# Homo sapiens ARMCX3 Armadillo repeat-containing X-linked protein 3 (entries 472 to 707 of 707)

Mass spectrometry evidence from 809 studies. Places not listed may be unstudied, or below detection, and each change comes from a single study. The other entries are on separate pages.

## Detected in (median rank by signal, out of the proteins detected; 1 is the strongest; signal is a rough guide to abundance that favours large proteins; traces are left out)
- Flp-In 293 cells — #4700 of 7700 (1 study)
- lymphoma cell lines — #5200 of 9100 (1 study)
- trophectoderm-like cells — #5100 of 8600 (1 study)
- colon organoids — #4800 of 7400 (1 study)
- renal proximal tubular epithelial cells (Homo sapiens with BK polyomavirus) — #4800 of 7500 (1 study)
- OV81.2 cells — #4700 of 7200 (1 study)
- renal proximal tubular epithelial cells — #4800 of 7500 (1 study)
- VCaP cells — #4700 of 7100 (1 study)
- head and neck squamous cell carcinoma tumor — #5600 of 9200 (1 study)
- HMy2.C1R cells — #5200 of 7700 (1 study)
- U937 cells — #5100 of 7300 (1 study)
- RC-K8 cells — #5300 of 7800 (1 study)

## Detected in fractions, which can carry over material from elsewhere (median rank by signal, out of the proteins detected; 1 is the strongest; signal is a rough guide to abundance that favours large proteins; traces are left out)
- PC-3 cells, extracellular vesicles — #330 of 3600 (1 study)
- HCT116 cells, mitochondria — #330 of 2700 (1 study)
- NCI-H358 tumoroids, extracellular matrix extract — #380 of 2500 (1 study)
- SH-SY5Y cells, mitochondria — #420 of 3000 (1 study)
- dermal fibroblasts, extracellular matrix — #360 of 1400 (1 study)
- RPE1 cells, chromatin — #780 of 4600 (1 study)
- K562 cells, mitochondria — #730 of 3100 (1 study)
- HEK293T cells, mitochondria — #700 of 2900 (1 study)
- fibroblasts, mitochondria — #670 of 2300 (1 study)
- HAP1 cells, mitochondria — #730 of 2700 (1 study)
- HEK293F cells, microsomes — #830 of 3500 (1 study)
- IMR-90 cells, insoluble fraction — #1300 of 7300 (1 study)
- Kelly cells, plasma membrane — #940 of 3400 (1 study)
- neuroblastoma xenograft, plasma membrane — #1100 of 4500 (1 study)
- fibroblasts, organelles — #1400 of 6700 (1 study)
- fibroblasts, organelles (Homo sapiens with Murine respirovirus) — #1500 of 6700 (1 study)
- U2OS cells, mitochondrial membranes — #1100 of 3600 (1 study)
- rhabdomyosarcoma cells, membranes — #1200 of 4500 (1 study)
- SK-N-AS cells, plasma membrane — #1200 of 4400 (1 study)
- engineered vascular tissue, soluble extract — #1800 of 8100 (1 study)
- glioblastoma cells, mitochondria-associated membranes — #1700 of 7500 (1 study)
- fibroblasts, nucleus — #1800 of 6600 (1 study)
- fibroblasts, nucleus (Homo sapiens with Murine respirovirus) — #1900 of 6600 (1 study)
- IMR-90 cells, soluble fraction — #2000 of 7100 (1 study)

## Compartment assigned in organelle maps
- mitochondrion — NCI-H1568 cells, NCI-H1975 cells, NCI-H2009 cells, NCI-H727 cells, Flp-In 293 cells, MRC-5 cells, fibroblasts, U2OS cells, HEK293 cells, SGBS adipocytes, THP-1 cells

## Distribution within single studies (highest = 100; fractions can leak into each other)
- pleura cancer cell lines 100, thyroid cancer cells 89, central nervous system cancer cell lines 78, prostate cancer cell lines 78, down to esophagus cancer cell lines 29
- HCC1419 cells 100, MCF7 cells 59, HCC38 cells 58, HCC1143 cells 54, down to SUM149PT cells 24
- foreskin fibroblasts 100, embryoid bodies 67, induced pluripotent stem cells 52
- RKO cells 100, induced pluripotent stem cells 44, HT-29 cells 29
- G-361 cells 100, SK-MEL-3 cells 74, SK-MEL-1 cells 34, SH-4 cells 33, down to A375 cells 16
- Kasumi-10 cells 100, MN-60 cells 68, HPB-ALL cells 51, PEER cells 45, down to TALL-104 cells 20
- TT cells 100, KYSE-270 cells 79, SU.86.86 cells 50, COR-L24 cells 49
- foreskin fibroblasts 100, 2102Ep cells 17
- HUVEC 100, iPSC-derived endothelial cells 72, induced pluripotent stem cells 31
- SK-N-AS cells 100, HEK293T cells 80, Jurkat cells 40, CAL-33 cells 21
- SNU-182 cells 100, SNU-387 cells 67, PLC/PRF/5 cells 64, HuH-6 cells 59, down to PH5CH hepatocytes 38
- NCI-H1975 cells 100, MCF7 cells 64, NCI-H2030 cells 62, SK-MEL-2 cells 60, down to Jurkat cells 24
- MIA PaCa-2 cells 100, HPAC cells 73, SW1990 cells 62, Panc 10.05 cells 47, down to PANC-1 cells 23
- RKO cells 100, LNCaP cells 81, U2OS cells 38, GAMG cells 33, down to Jurkat cells 4
- SNU-182 cells 100, SNU-387 cells 66, PLC/PRF/5 cells 64, Huh-6 cells 59, down to PH5CH cells 38
- GIN8 cells membranes 100, GIN31 cells membranes 87, GIN28 cells membranes 65, astrocytes membranes 48
- CaOV3 cells 100, NIH:OVCAR-3 cells 65, A2780 cells 49, OVSAHO cells 29, down to ES-2 cells 18
- K562 cells 100, MOLM-16 cells 80, NOMO-1 cells 48

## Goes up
- 6 Gy irradiation (48 h) vs untreated, in PBRM1 knockout cells [human 1BR3-hTERT immortalized fibroblasts]: 1.5-fold (n=2)
- ITM2B knockdown vs control [migrasomes purified from human 786-O renal carcinoma cells]: 1.6-fold (n=3)
- riboflavin-deficient vs 1 µM riboflavin medium, 144 h [human A375 melanoma cells]: 1.6-fold (n=5)
- NS1 G184R vs NS1 G184 virus (dsRNA-binding mutant, F103/M106 background) [human A549 cells]: 1.7-fold (n=6)
- PRDX6 knockdown vs control siRNA, both with 4 Gy ionizing radiation [human A549 lung carcinoma cells]: 1.9-fold (n=3)
- adrenocortical tumour vs normal adrenal tissue [adrenal gland tissue from children]: 2-fold (n=32)
- osteogenic induction for 14 days vs growth medium (day 0), mock control cells [human ASC/TERT1 adipose-derived mesenchymal stem cells carrying an empty vector]: 2.1-fold (n=3)
- osteogenic induction for 14 days vs growth medium (day 0), control shRNA cells [human ASC/TERT1 adipose-derived mesenchymal stem cells carrying a control shRNA vector]: 2.6-fold (n=3)
- EBV infection (7 days) vs uninfected [primary B cells isolated from human peripheral blood and cultured]: 1.4-fold (n=3)
- EBV infection (14 days) vs uninfected [primary B cells isolated from human peripheral blood and cultured]: 1.8-fold (n=3)
- EBV infection (28 days) vs uninfected [primary B cells isolated from human peripheral blood and cultured]: 1.7-fold (n=3)
- triple-negative breast tumor vs matched adjacent non-tumor tissue [surgically resected breast tissue from patients with triple-negative breast cancer]: 1.6-fold (n=9)
- BT-549 triple-negative breast cancer cells vs non-tumorigenic MCF-10A cells [human BT-549 breast cancer cells vs human MCF-10A breast epithelial cells]: 4.5-fold (n=9)
- colon tumour vs non-tumour mucosa [extracellular vesicles isolated from the interstitium of human colon tissue]: 2.1-fold (n=10)
- cortical organoids (IDMA medium) vs undifferentiated iPSCs [10-week cortical organoids differentiated from human induced pluripotent stem cells vs human induced pluripotent stem cells (UCLiOO017-A-1 line)]: 3.4-fold (n=3)
- cortical organoids (BrainPhys medium) vs undifferentiated iPSCs [10-week cortical organoids differentiated from human induced pluripotent stem cells vs human induced pluripotent stem cells (UCLiOO017-A-1 line)]: 3.8-fold (n=3)
- covalent PIN1 inhibitor CL41 vs DMSO [cultured human cells]: 1.4-fold (n=2)
- covalent PIN1 inhibitor CL71 vs DMSO [cultured human cells]: 1.5-fold (n=2)
- Torin plus ATR inhibitor vs Torin alone [cultured human cells (FamC set)]: 1.3-fold (n=4)
- Torin plus ATR inhibitor vs Torin alone [cultured human cells (FamB set)]: 1.3-fold (n=4)
- embryoid body differentiation vs undifferentiated stem cells [embryoid bodies differentiated from human HS980 embryonic stem cells vs human HS980 embryonic stem cells]: 1.4-fold (n=3)
- Barrett's esophagus vs normal esophagus [esophageal biopsies from humans]: 5.8-fold (n=5)
- YRDC knockdown vs control knockdown, both in high threonine medium [human GSC456 glioblastoma stem cells]: 1.4-fold (n=4)
- NUP58 hypomorphic mutant clones vs empty vector control, both early passage [human HAP1 cells]: 1.4-fold (n=3)
- CSC-enriched spheroids in serum-free 3D culture vs adherent parental cells in serum-containing medium [human HCT116 colorectal cancer cells]: 2.4-fold (n=3)
- MRPS27 knockout vs wild type [human HEK293 cells]: 4.8-fold (n=4)
- MRPS31 knockout vs wild type [human HEK293 cells]: 1.8-fold (n=4)
- chronic heat stress 39 °C for 1 day vs 37 °C, wild type [human HEK293T cells]: 2.1-fold (n=3)
- chronic heat stress 39 °C for 4 days vs 37 °C, wild type [human HEK293T cells]: 1.6-fold (n=3)
- chronic heat stress 39 °C for 1 day vs 37 °C, Hsp90α knockout [human HEK293T cells]: 1.7-fold (n=3)
- chronic heat stress 39 °C for 4 days vs 37 °C, Hsp90α knockout [human HEK293T cells]: 2.1-fold (n=3)
- chronic heat stress 39 °C for 4 days vs 37 °C, Hsp90β knockout [human HEK293T cells]: 1.5-fold (n=3)
- serum-free substitute vs fetal bovine serum at seeding, 1 week culture [3D spheroids of primary human hepatocytes]: 1.9-fold (n=4)
- serum-free substitute vs fetal bovine serum at seeding, 2 weeks culture [3D spheroids of primary human hepatocytes]: 1.6-fold (n=4)
- Torin2 (24 h) vs DMSO [human HMC3 microglial cells]: 2.1-fold (n=3)
- elesclomol with CuCl2 vs vehicle (DMSO) [human HT-1080 fibrosarcoma cells]: 1.3-fold (n=3)
- PHD2 and GSTP1 double knockout vs control [human HT29 colorectal cancer cells]: 1.7-fold (n=3)
- 50 µM mitragynine (24 h) vs DMSO vehicle [human HT-29 colorectal adenocarcinoma cells]: 1.9-fold (n=5)
- dengue virus 2 infection vs mock, in empty-vector control cells [human Huh7.5 hepatoma cells transduced with lentivirus]: 2.3-fold (n=5)
- induced hepatocytes vs iPSCs, both control [induced hepatocytes differentiated from human iPSCs in culture vs human induced pluripotent stem cells]: 2.9-fold (n=5)
- Ngn2-induced neurons (18 days) vs hiPSCs [human hiPSC-derived Ngn2-induced neurons vs human hiPSCs]: 2.4-fold (n=2)
- day 4 vs day 0 of neuronal differentiation [H9 human embryonic stem cells differentiating into induced neurons by NGN2 induction]: 1.5-fold (n=2)
- day 6 vs day 0 of neuronal differentiation [H9 human embryonic stem cells differentiating into induced neurons by NGN2 induction]: 1.6-fold (n=2)
- day 8 vs day 0 of neuronal differentiation [H9 human embryonic stem cells differentiating into induced neurons by NGN2 induction]: 2-fold (n=2)
- day 10 vs day 0 of neuronal differentiation [H9 human embryonic stem cells differentiating into induced neurons by NGN2 induction]: 2.1-fold (n=2)
- day 12 vs day 0 of neuronal differentiation [H9 human embryonic stem cells differentiating into induced neurons by NGN2 induction]: 2.4-fold (n=2)
- 9 days of differentiation vs undifferentiated iPSCs [human iPSC-derived NGN2-induced glial-free excitatory neurons (igNeurons) differentiated from iPSCs]: 4.3-fold (n=3)
- day 40 neurons vs undifferentiated iPSCs [human iPSC-derived NGN2-induced glial-free excitatory neurons (igNeurons) differentiated from iPSCs]: 3-fold (n=3)
- day 7 of neuronal induction vs undifferentiated iPSCs [human iPSC-derived cells carrying doxycycline-inducible NGN2, cultured feeder-free]: 3.9-fold (n=3)
- day 14 of neuronal induction vs undifferentiated iPSCs [human iPSC-derived cells carrying doxycycline-inducible NGN2, cultured feeder-free]: 3.6-fold (n=3)
- iPSC-derived endothelial cells (day 21) vs undifferentiated iPSCs [human iPSC-derived endothelial cells vs human induced pluripotent stem cells]: 2.4-fold (n=3)
- day 17 of differentiation vs day 0 [human induced pluripotent stem cells differentiated into keratinocytes in culture]: 2.2-fold (n=5)
- day 7 of neuronal differentiation vs undifferentiated iPSCs [human KOLF2.1J iPSCs differentiated into neurons in culture]: 2.8-fold (n=5)
- day 10 of neuronal differentiation vs undifferentiated iPSCs [human KOLF2.1J iPSCs differentiated into neurons in culture]: 2.8-fold (n=5)
- day 14 of neuronal differentiation vs undifferentiated iPSCs [human KOLF2.1J iPSCs differentiated into neurons in culture]: 2.8-fold (n=5)
- day 21 of neuronal differentiation vs undifferentiated iPSCs [human KOLF2.1J iPSCs differentiated into neurons in culture]: 3.1-fold (n=5)
- day 28 of neuronal differentiation vs undifferentiated iPSCs [human KOLF2.1J iPSCs differentiated into neurons in culture]: 3.1-fold (n=5)
- day 1 vs day 0 of doxycycline-induced NGN3 differentiation [human NGN3-inducible iPSC-derived neurons (NGN3m line) differentiated in culture]: 3.7-fold (n=3)
- day 3 vs day 0 of doxycycline-induced NGN3 differentiation [human NGN3-inducible iPSC-derived neurons (NGN3m line) differentiated in culture]: 6.4-fold (n=3)
- day 5 vs day 0 of doxycycline-induced NGN3 differentiation [human NGN3-inducible iPSC-derived neurons (NGN3m line) differentiated in culture]: 17-fold (n=3)
- day 5 vs day 3 of doxycycline-induced NGN3 differentiation [human NGN3-inducible iPSC-derived neurons (NGN3m line) differentiated in culture]: 2.5-fold (n=3)
- day 4 of differentiation vs day 0 iPSCs [human Ff-I01 iPSCs differentiated into hepatocyte-like cells in 2D culture]: 1.8-fold (n=2)
- day 7 of differentiation vs day 0 iPSCs [human Ff-I01 iPSCs differentiated into hepatocyte-like cells in 2D culture]: 1.9-fold (n=3)
- day 9 of differentiation vs day 0 iPSCs [human Ff-I01 iPSCs differentiated into hepatocyte-like cells in 2D culture]: 1.8-fold (n=3)
- day 11 of differentiation vs day 0 iPSCs [human Ff-I01 iPSCs differentiated into hepatocyte-like cells in 2D culture]: 2.8-fold (n=3); this study has 3 more such comparisons
- CTL019 CAR-T cells (3 days) vs no CAR-T cells, non-targeting control [human JeKo-1 mantle cell lymphoma cells with CRISPR activation]: 2.2-fold (n=3)
- activation for 18 h vs unstimulated [human Jurkat T cells]: 1.6-fold (n=3)
- pitavastatin (24 h) vs DMSO, in BRAF-inhibitor resistant cells [human K029A melanoma cells]: 1.3-fold (n=3)
- pitavastatin (24 h) vs DMSO, in LacZ-expressing cells [chronically BRAF-inhibitor adapted human K029A melanoma cells]: 1.3-fold (n=3)
- PMA vs untreated, in SNORD91A-inactivated cells [human K562 cells with SNORD91A gene inactivated]: quantified only in SNORD91A KO PMA (n=4)
- differentiation day 1 (24 h) vs proliferating myoblasts (day -1) [immortalized human KM155C25 skeletal muscle satellite cells]: 1.6-fold (n=3)
- differentiation day 2 (48 h) vs proliferating myoblasts (day -1) [immortalized human KM155C25 skeletal muscle satellite cells]: 1.5-fold (n=3)
- differentiation day 3 (72 h) vs proliferating myoblasts (day -1) [immortalized human KM155C25 skeletal muscle satellite cells]: 1.5-fold (n=3)
- differentiation day 4 (96 h) vs proliferating myoblasts (day -1) [immortalized human KM155C25 skeletal muscle satellite cells]: 1.5-fold (n=3)
- LNCaP prostate cancer cells vs benign RWPE-1 cells, both in MEM [human LNCaP prostate cancer cells vs human RWPE-1 benign prostate epithelial cells]: 1.9-fold (n=3)
- 10 nM R1881 vs ethanol vehicle [human LNCaP cells grown in charcoal-stripped serum medium]: 1.6-fold (n=3)
- day 15 of differentiation vs day 0, wild type [human LUHMES cells differentiated towards neurons in culture]: 2.4-fold (n=3)
- FGF2 (24 h) vs control [human MCF-7 breast cancer cells]: 2.7-fold (n=3)
- FGF4 (24 h) vs control [human MCF-7 breast cancer cells]: 2.6-fold (n=3)
- palbociclib (7 days) vs DMSO, in serum-containing medium [human MDA-MB-231 breast cancer cells]: 1.8-fold (n=2)
- palbociclib (7 days) vs DMSO, serum-free medium for the last 24 h [human MDA-MB-231 breast cancer cells]: 1.8-fold (n=3)
- MDA-MB-231 triple-negative breast cancer cells vs non-tumorigenic MCF-10A cells [human MDA-MB-231 breast cancer cells vs human MCF-10A breast epithelial cells]: 2.5-fold (n=9)
- CPYPP (10 µM, 24 h) vs untreated [human MDA-MB-435 cells]: 2.4-fold (n=2)
- doxycycline-induced EWSR1-FLI1 knockdown vs untreated [human MHH-ES-1 Ewing sarcoma cells with doxycycline-inducible EWSR1-FLI1 shRNA]: 1.5-fold (n=3)
- E14 (1 µM, 18 h) vs DMSO [human MM.1S multiple myeloma cells]: 1.9-fold (n=4)
- PMA (96 h) vs untreated [human MO3.13 oligodendroglial cell line]: 1.6-fold (n=3)
- day 10 vs day 1 of differentiation, without IGF1 [primary human myotubes differentiated in culture from skeletal muscle myoblasts in serum-free medium]: 1.7-fold (n=4)
- day 10 vs day 1 of differentiation, with IGF1 [primary human myotubes differentiated in culture from skeletal muscle myoblasts in serum-free medium]: 2.3-fold (n=4)
- TGF-beta (24 h) vs unstimulated [human NCI-H1975 lung carcinoma cells]: 1.5-fold (n=3)
- day 21 neural stem cells vs day 0 iPSCs [3D neural stem cell spheroids derived from human SBAD2 iPSCs by neural induction vs human SBAD2 induced pluripotent stem cells]: quantified only in D21 control (n=5)
- RMC-7977 (168 h) vs DMSO [human PANC-1 pancreatic cancer cells]: 2.4-fold (n=3)
- day 59 duct-like organoids vs day 13 pancreatic progenitors [pancreatic cells differentiated in vitro from human embryonic stem cell line HUES8]: 1.3-fold (n=3)
- PC3 prostate cancer cells vs benign RWPE-1 cells, both in MEM [human PC3 prostate cancer cells vs human RWPE-1 benign prostate epithelial cells]: 2.3-fold (n=3)
- day 18 vs day 0 of neuronal induction, 2D culture [human ReNcell neural stem cells differentiated into neurons]: 1.3-fold (n=2)
- 10 µM TBBPA vs DMSO (8 days) [in vitro differentiated human SGBS adipocytes]: 1.6-fold (n=4)
- FT671 vs DMSO, undifferentiated [human SH-SY5Y neuroblastoma cells]: 1.5-fold (n=3)
- retinoic acid in 10% FBS for 6 days vs undifferentiated [human SH-SY5Y neuroblastoma cells]: 1.8-fold (n=3)
- retinoic acid in 3% FBS for 6 days vs undifferentiated [human SH-SY5Y neuroblastoma cells]: 2-fold (n=3)
- 8 days vs 0 min of differentiation [human pluripotent stem cells differentiating into cerebral organoids]: 1.4-fold (n=4)
- 2% DMSO vs N2B27 medium without DMSO [human naive pluripotent stem cells differentiated in 2D culture toward trophectoderm]: 2-fold

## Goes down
- 22Rv1 prostate cancer cells vs benign RWPE-1 cells, both in MEM [human 22Rv1 prostate cancer cells vs human RWPE-1 benign prostate epithelial cells]: 2-fold (n=3)
- CR-1-31-B (10 nM, 36 h) vs DMSO [human A375 melanoma cells]: 1.6-fold (n=4)
- CR-1-31-B (10 nM, 36 h) vs DMSO [BRAF-inhibitor-resistant human A375R melanoma cells selected with PLX4032]: 1.8-fold (n=4)
- SARS-CoV-2 infection vs mock [primary human brain astrocytes cultured from healthy cortical tissue]: 1.3-fold (n=3)
- 3D culture vs 2D culture [human C3A hepatocellular carcinoma cells]: 1.7-fold (n=3)
- BI03058451 (1 µM, 24 h) vs DMSO [human HEK293 cells]: 1.5-fold (n=3)
- cycloheximide (100 µg/ml, 24 h) vs DMSO [human HEK293 cells]: 1.5-fold (n=3)
- CC-885 (1 µM, 24 h) vs DMSO [human HEK293 cells]: 1.4-fold (n=3)
- COX6B1 knockout vs wild type [human HEK293 cells]: 1.6-fold (n=3)
- NDUFA8 knockout vs wild type [human HEK293T cells]: 1.7-fold (n=3)
- NDUFS2 knockout vs wild type [human HEK293T cells]: 1.8-fold (n=3)
- ATP5PD knockout vs wild type [human HEK293T cells]: 1.7-fold (n=3)
- narciclasine (24 h) vs DMSO [human HMC3 microglial cells]: 1.5-fold (n=3)
- day 7 vs day 0 of differentiation [human imBMEP-A immortalized bone marrow erythroid progenitor cells]: 1.5-fold (n=8)
- day 15 vs day 9 of differentiation [human iPSC-derived NGN2-induced glial-free excitatory neurons (igNeurons) differentiated from iPSCs]: 1.6-fold (n=3)
- iPSC 201B7 vs parental dermal fibroblasts [human induced pluripotent stem cells 201B7 vs human dermal fibroblasts HDF1388 in culture]: 2.2-fold (n=3)
- lesional psoriasis skin vs healthy control skin [laser-microdissected inner epidermis (excluding stratum corneum) of human skin biopsies]: 1.8-fold (n=8)
- chronic BRAF-inhibitor resistant vs parental, both DMSO-treated [human K029A melanoma cells]: 3.3-fold (n=3)
- day 34 vs day 22 of differentiation [kidney organoids differentiated from human induced pluripotent stem cells]: 1.9-fold (n=3)
- hepatocellular carcinoma tumor vs matched adjacent non-tumor tissue [liver tissue of hepatocellular carcinoma patients]: 3.7-fold (n=8)
- doxycycline-induced CDS2 knockout vs DMSO vehicle [human MP41 uveal melanoma cells expressing Cas9 with a doxycycline-inducible CDS2 sgRNA]: 1.4-fold (n=3)
- doxycycline-induced CDS2 knockout vs DMSO vehicle [human OMM2.5 uveal melanoma cells expressing Cas9 with a doxycycline-inducible CDS2 sgRNA]: 1.8-fold (n=3)
- pancreatic ductal adenocarcinoma vs normal [formalin-fixed paraffin-embedded pancreas tissue from people]: 1.7-fold (n=9)
- long-term zinc treatment vs untreated [human PC-3 prostate cancer cells]: 2.8-fold (n=3)
- retinoic acid (7 days) vs vehicle [human SH-SY5Y neuroblastoma cells]: quantified only in vehicle 7 d (n=3)
- reconditioning with whole blood vs decellularized [tissue-engineered human veins]: 1.3-fold (n=15)

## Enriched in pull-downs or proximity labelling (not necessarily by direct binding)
- FLAG-SPSB1 pull-down vs empty vector pull-down [anti-FLAG pull-downs from human 293FT cells]: quantified only in SPSB1 bait (n=4)
- wild-type Sec61b pull-down vs control pull-down [Sec61b pull-downs from human HEK293 cells]: quantified only in Sec61b WT (n=2)
- wild-type Sec61b pull-down with ER stress-inducing drug vs control pull-down [Sec61b pull-downs from human HEK293 cells]: quantified only in Sec61b WT + drug (n=2)
- GATAD1 S102A pull-down vs non-induced control [anti-FLAG pull-downs from human Flp-In T-REx HEK-293 cells expressing BirA-FLAG-GATAD1]: 2.7-fold (n=3)
- APEX2-ULK1 vs APEX2 alone, both with non-targeting siRNA [APEX2 proximity-labelling streptavidin pull-downs from human HEK293 Flp-In T-REx cells]: 3.6-fold (n=3)
- FLAG-TOM20 pull-down vs control pull-down [anti-FLAG pull-downs of mitochondria from human HEK293 Flp-In T-REx cells]: 5.2-fold (n=4)
- GFP-NRBP1 pull-down vs wild-type cells (no GFP), untreated [anti-GFP pull-downs from human HEK293 cells]: 2.2-fold (n=5, technical repeats)
- GFP-NRBP1 pull-down vs wild-type cells (no GFP), both treated with 0.5 M sorbitol for 30 min [anti-GFP pull-downs from human HEK293 cells]: 2.8-fold (n=5, technical repeats)
- Af1521 beads vs empty beads, with wild-type PARP14 expressed [Af1521 macrodomain pull-downs from human HEK293T cells expressing YFP-PARP14 vs empty control-bead pull-downs from human HEK293T cells expressing YFP-PARP14]: quantified only in WT Af1521 (n=5, technical repeats)
- TOMM22-FLAG pull-down vs empty vector pull-down [anti-FLAG pull-downs from mitochondria of human HEK293T cells]: 5.9-fold (n=4)
- TOMM22-FLAG pull-down vs empty vector pull-down, both after tBu-PhoX crosslinking [anti-FLAG pull-downs from mitochondria of human HEK293T cells]: 17-fold (n=5)
- His-VHHp62 pull-down vs beads without VHHp62 [anti-His magnetic bead pull-downs from lysates of human Huh7 cells]: 3.8-fold (n=3)
- YFP-PML pull-down vs wild-type control pull-down, both untreated [anti-GFP nanobody pull-downs from nuclear extracts of human U2OS cells]: 2.3-fold (n=4)
- APEX2-ULK1-K46I vs APEX2 alone, both tethered to mitochondria [APEX2 proximity-labelling streptavidin pull-downs from human U2OS Flp-In T-REx cells expressing mitochondria-anchored FRB-FIS1]: 3.8-fold (n=3)

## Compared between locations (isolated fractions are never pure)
- embryonal carcinoma cells vs foreskin fibroblasts [Homo sapiens]: 5.6-fold lower (n=3)
- membrane/organelle fraction vs cytosol, resting cells [Homo sapiens CD4+ T cells]: 1.7-fold higher (n=3)
- fibroblasts vs iPSCs [Homo sapiens]: 1.9-fold higher (n=3)
- foreskin fibroblasts vs H9 embryonic stem cells [Homo sapiens]: 1.3-fold higher (n=3)
- nuclear vs cytoplasmic fraction, mock-infected [Homo sapiens foreskin fibroblasts]: 2.2-fold higher (n=3)
- immortalized HCMEC/D3 cells vs primary HBMVEC [Homo sapiens]: 1.6-fold lower (n=3)
- nuclear fraction vs cytoplasmic fraction [Homo sapiens HEK293F cells]: 2.7-fold higher (n=4)
- HUVECs vs iPSCs [Homo sapiens]: 2.9-fold higher (n=3)
- neurites vs somata, wild-type ZNF804A [Homo sapiens iPSC-derived cortical neurons]: 1.7-fold lower (n=5)
- KURAMOCHI vs NIHOVCAR3 cells [Homo sapiens]: 2.4-fold lower (n=6)
- KURAMOCHI vs CAOV3 cells [Homo sapiens]: 3.8-fold lower (n=6)
- hSYN1::dTomato+ neurons vs SOX2::EGFP+ progenitors at day 60 [Homo sapiens]: 1.3-fold higher (n=3)
- hSYN1::dTomato+ neurons vs SOX2::EGFP+ progenitors at day 90 [Homo sapiens]: 1.3-fold higher (n=3)
- hSYN1::dTomato+ neurons vs SOX2::EGFP+ progenitors at day 120 [Homo sapiens]: 1.3-fold higher (n=3)
- islets vs exocrine tissue, non-pregnant [Homo sapiens]: 1.6-fold higher (n=6)
- RKO cells vs iPSCs [Homo sapiens]: 2.3-fold higher (n=3)
- fibroblast-like synoviocytes vs mesenchymal stromal cells [Homo sapiens]: 1.8-fold lower (n=5)

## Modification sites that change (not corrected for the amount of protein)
- K201 GlyGly(K) remnant of ubiquitin and ISG15 conjugation (Q9UH62): ISG15 knockdown vs control [lipid droplets isolated from oleic acid-treated, Mycobacterium tuberculosis-infected human THP-1 macrophages]: quantified only in Control (n=3)
- S110 phosphorylation (Q9UH62): vincristine vs untreated [human BE(2)-C MYCN-amplified neuroblastoma cells]: 2.1-fold higher (n=3)
- S110 phosphorylation (Q9UH62): 10% serum (10 min) vs untreated [human HaCaT cells]: 5.5-fold higher (n=4)
- S110 phosphorylation (Q9UH62): monkeypox virus infection (24 h) vs mock [human foreskin fibroblast HFF-1 cells]: 1.8-fold higher (n=5)
- S110 phosphorylation (Q9UH62): DYRK1B-SFB overexpression (doxycycline, 36 h) vs DYRK1B control line [human RPE1 epithelial cells]: 7.1-fold higher (n=2)
- S110 phosphorylation (Q9UH62): DYRK1A(WT)-SFB overexpression vs parental [human RPE-1 retinal pigment epithelial cells]: 4.3-fold higher (n=4)
- S110 phosphorylation (Q9UH62): kinase-dead DYRK1A(K188R)-SFB vs wild-type DYRK1A-SFB overexpression [human RPE-1 retinal pigment epithelial cells]: 4.2-fold lower (n=4)
- S110 phosphorylation (Q9UH62): 2 µM rosiglitazone vs solvent control [differentiated human SGBS adipocytes at day 12]: 1.7-fold lower (n=4)
- S110 phosphorylation (Q9UH62): 8 days vs 0 min of differentiation [human pluripotent stem cells differentiating into cerebral organoids]: 1.6-fold higher (n=4)
- S119 phosphorylation (Q9UH62): 10% serum (10 min) vs untreated [human ML-1 cells]: 2.3-fold lower (n=4)
- S61 phosphorylation (Q9UH62): CRP-XL (10 µg/ml, 5 min) vs resting [washed blood platelets from healthy adult volunteers]: 1.4-fold lower (n=5)
- S61 phosphorylation (Q9UH62): brigatinib (2.5 µM, 24 h) vs untreated [human OVCAR-8 ovarian cancer cells]: 2.4-fold higher (n=3)
- S61 phosphorylation (Q9UH62): copanlisib plus subasumstat (24 h) vs vehicle control (24 h) [human pancreatic ductal adenocarcinoma cells]: 1.7-fold higher (n=3)
- S61 phosphorylation (Q9UH62): okadaic acid vs untreated [human retinal pigment epithelial cells]: 1.5-fold lower (n=3)
- S61 phosphorylation (Q9UH62): DYRK1A(WT)-SFB overexpression vs parental [human RPE-1 retinal pigment epithelial cells]: 2.3-fold higher (n=4)
- S61 phosphorylation (Q9UH62): kinase-dead DYRK1A(K188R)-SFB vs wild-type DYRK1A-SFB overexpression [human RPE-1 retinal pigment epithelial cells]: 2.2-fold lower (n=4)
- S61 phosphorylation (Q9UH62): MRTX1257 (72 h) vs DMSO [human SW837 colorectal cancer cells]: 1.6-fold lower (n=4)
- S67 phosphorylation (Q9UH62): 14H SGK inhibitor vs DMSO, both with IGF1 [human HEK293 cells]: 1.6-fold higher (n=3)
- S67 phosphorylation (Q9UH62): brigatinib (2.5 µM, 24 h) vs untreated [human OVCAR-8 ovarian cancer cells]: 1.6-fold higher (n=3)
- S67 phosphorylation (Q9UH62): copanlisib plus subasumstat (24 h) vs vehicle control (24 h) [human pancreatic ductal adenocarcinoma cells]: 1.8-fold higher (n=3)
- S67 phosphorylation (Q9UH62): DYRK1A(WT)-SFB overexpression vs parental [human RPE-1 retinal pigment epithelial cells]: 2.6-fold higher (n=4)
- S67 phosphorylation (Q9UH62): kinase-dead DYRK1A(K188R)-SFB vs wild-type DYRK1A-SFB overexpression [human RPE-1 retinal pigment epithelial cells]: 2.2-fold lower (n=4)
- S70 phosphorylation (Q9UH62): copanlisib plus subasumstat (24 h) vs vehicle control (24 h) [human pancreatic ductal adenocarcinoma cells]: 1.9-fold higher (n=3)
- S72 phosphorylation (Q9UH62): copanlisib plus subasumstat (24 h) vs vehicle control (24 h) [human pancreatic ductal adenocarcinoma cells]: 2.3-fold higher (n=3)